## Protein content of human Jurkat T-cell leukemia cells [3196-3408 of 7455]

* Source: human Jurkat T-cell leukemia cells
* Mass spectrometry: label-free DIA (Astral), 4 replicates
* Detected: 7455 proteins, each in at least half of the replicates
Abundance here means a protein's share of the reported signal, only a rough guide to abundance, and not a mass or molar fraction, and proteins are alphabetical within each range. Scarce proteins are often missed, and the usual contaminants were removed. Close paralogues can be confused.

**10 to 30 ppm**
gene,accession
ABT1,Q9ULW3
ACAP2,Q15057
ADPRS,Q9NX46
ALDH1A2,O94788
ANAPC1,Q9H1A4
ANAPC10,Q9UM13
APBB1IP,Q7Z5R6
ARHGAP17,Q68EM7
ARHGEF18,Q6ZSZ5
ARMC1,Q9NVT9
ATP1A3,P13637
ATP6AP2,O75787
ATXN3,P54252
AUP1,Q9Y679
B3GAT3,O94766
BAZ2A,Q9UIF9
BCR,P11274
BCS1L,Q9Y276
BET1,O15155
BSDC1,Q9NW68
C1orf174,Q8IYL3
CAMSAP1,Q5T5Y3
CASC3,O15234
CCDC93,Q567U6
CD81,P60033
CDKN2AIP,Q9NXV6
CENPA,P49450
CEP55,Q53EZ4
CHMP3,Q9Y3E7
CHP1,Q99653
CHTF18,Q8WVB6
CHUK,O15111
CISD3,P0C7P0
CKAP2,Q8WWK9
CLASP1,Q7Z460
CLCNKB,P51801
COA6,Q5JTJ3
COG4,Q9H9E3
CRK,P46108
CRYL1,Q9Y2S2
DAP,P51397
DARS2,Q6PI48
DCAKD,Q8WVC6
DDA1,Q9BW61
DMAC2,Q9NW81
DNAJB6,O75190
DNAJC1,Q96KC8
DYNLT1,P63172
ECSIT,Q9BQ95
EEA1,Q15075
EEFSEC,P57772
ELP2,Q6IA86
ELP6,Q0PNE2
EML2,O95834
EPHA3,P29320
EPN1,Q9Y6I3
ERCC2,P18074
FAM241B,Q96D05
FARS2,O95363
FIS1,Q9Y3D6
FLOT1,O75955
FLOT2,Q14254
GABPB1,Q06547
GAMT,Q14353
GAS7,O60861
GIMAP1,Q8WWP7
GINS2,Q9Y248
GLIPR2,Q9H4G4
GNE,Q9Y223
GNPAT,O15228
GOLGA5,Q8TBA6
GOLGB1,Q14789
GOLPH3L,Q9H4A5
GPN1,Q9HCN4
H1-0,P07305
H2BC26/H2BC20P/H2BC19P,Q8N257
HARS2,P49590
HAUS4,Q9H6D7
HDAC4,P56524
HEATR3,Q7Z4Q2
HNRNPLL,Q8WVV9
HOOK3,Q86VS8
HSD17B7,P56937
IFT27,Q9BW83
INA,Q16352
INPP4A,Q96PE3
IRF2,P14316
ISCU,Q9H1K1
ITK,Q08881
KIF22,Q14807
LENG1,Q96BZ8
MACO1,Q8N5G2
MAPK9,P45984
MAPKAPK2,P49137
MED1,Q15648
METTL14,Q9HCE5
METTL3,Q86U44
MLF2,Q15773
MLST8,Q9BVC4
MMGT1,Q8N4V1
MOB3A,Q96BX8
MPI,P34949
MRPL10,Q7Z7H8
MRPL51,Q4U2R6
MRPS25,P82663
MSI2,Q96DH6
MT-ND4,P03905
MTA1,Q13330
NADK2,Q4G0N4
NANP,Q8TBE9
NCBP3,Q53F19
NCK1,P16333
NDUFS1,P28331
NHLRC2,Q8NBF2
NIPBL,Q6KC79
NMRAL1,Q9HBL8
NOL9,Q5SY16
NSMCE3,Q96MG7
NSUN2,Q08J23
NUB1,Q9Y5A7
NUP98,P52948
NUSAP1,Q9BXS6
OAS2,P29728
OGT,O15294
OPA3,Q9H6K4
OR5K1/OR5K2,Q8NHB7
OS9,Q13438
PACS1,Q6VY07
PAK1,Q13153
PARP4,Q9UKK3
PCBD1,P61457
PDCD4,Q53EL6
PEX26,Q7Z412
PGGT1B,P53609
PHF8,Q9UPP1
PIGK,Q92643
PIK3R4,Q99570
PLCB3,Q01970
PLCG2,P16885
PNKD,Q8N490
POFUT1,Q9H488
POLA1,P09884
POLR2F,P61218
PPP2R5C,Q13362
PPP2R5E,Q16537
PRKAR2A,P13861
PRKCI,P41743
PTDSS1,P48651
PUDP,Q08623
QRICH1,Q2TAL8
RANBP9,Q96S59
RBM42,Q9BTD8
RBM5,P52756
RCOR1,Q9UKL0
RIMOC1,A6NDU8
RING1,Q06587
RMND5A,Q9H871
RP9,Q8TA86
RPL22L1,Q6P5R6
RUSF1,Q96GQ5
SAMD9,Q5K651
SEC24D,O94855
SEL1L,Q9UBV2
SELENOH,Q8IZQ5
SELENOT,P62341
SEPTIN3,Q9UH03
SEPTIN8,Q92599
SERPINB8,P50452
SETD7,Q8WTS6
SIVA1,O15304
SLAIN2,Q9P270
SLC25A17,O43808
SLC25A19,Q9HC21
SLC25A32,Q9H2D1
SLC27A2,O14975
SMAP2,Q8WU79
SMC5,Q8IY18
SPIN1,Q9Y657
SPTY2D1,Q68D10
STXBP1,P61764
STXBP3,O00186
TAB1,Q15750
TAX1BP3,O14907
TFB2M,Q9H5Q4
TIMM29,Q9BSF4
TMEM135,Q86UB9
TOM1,O60784
TOP3A,Q13472
TRA,P0DTU3
TRAF2,Q12933
TRIM56,Q9BRZ2
TRMT2A,Q8IZ69
TSSC4,Q9Y5U2
TTC27,Q6P3X3
TTC33,Q6PID6
TWF1,Q12792
TYK2,P29597
UBASH3A,P57075
USP34,Q70CQ2
USP36,Q9P275
UTP25,Q68CQ4
VAC14,Q08AM6
VIRMA,Q69YN4
VPS13A,Q96RL7
VTI1B,Q9UEU0
WASH4P/WASHC1/WASH6P/…,A8MWX3
YEATS2,Q9ULM3
YLPM1,P49750
YTHDF3,Q7Z739
YY1,P25490
ZNF598,Q86UK7
ZRSR2,Q15696
ZYX,Q15942